Ig-like domain-containing protein (AABR07034730.2) in Rattus norvegicus

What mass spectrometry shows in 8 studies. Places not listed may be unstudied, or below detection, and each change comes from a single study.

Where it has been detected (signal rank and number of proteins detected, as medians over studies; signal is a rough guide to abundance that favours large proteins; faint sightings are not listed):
blood serum — #60 of 660 (2 studies, 38 to 82)
blood plasma — #160 of 670 (2 studies, 110 to 210)
cerebrospinal fluid — #250 of 480 (1 study)
urine — #1200 of 1900 (1 study)
heart — #3400 of 5500 (2 studies, 2900 to 3900)

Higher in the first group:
3 h after oleic acid vs before treatment, in lung tissue of rats: 6.3-fold (n=3)
24 h after oleic acid vs before treatment, in lung tissue of rats: 6.4-fold (n=3)

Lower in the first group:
trained Walker 256 tumour-bearing vs healthy sedentary control, in blood serum of adult rats: 3.1-fold (n=5)